== MDP1 (Magnesium dependent phosphatase 1) in Chlorocebus sabaeus ==

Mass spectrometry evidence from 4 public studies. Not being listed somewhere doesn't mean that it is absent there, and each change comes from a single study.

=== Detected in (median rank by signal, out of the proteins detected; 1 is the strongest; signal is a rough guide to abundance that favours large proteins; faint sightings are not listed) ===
• Vero E6 cells (Chlorocebus sabaeus with Severe acute respiratory syndrome coronavirus 2) | no. 2100 of 4400 (3 studies, 1600 to 3400)
• COS-7 cells | no. 2800 of 7900 (1 study)
• Vero E6 cells | no. 2300 of 5100 (2 studies, 910 to 3600)